== Arabidopsis thaliana PER19 – Peroxidase 19 ==

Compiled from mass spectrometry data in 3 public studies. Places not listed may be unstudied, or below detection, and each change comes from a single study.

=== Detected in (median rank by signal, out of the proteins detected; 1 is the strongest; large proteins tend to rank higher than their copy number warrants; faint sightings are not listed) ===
leaf | rank 2700 of 4300 (1 study)
seedling | rank 4000 of 5800 (1 study)
whole plant | rank 6800 of 10000 (1 study)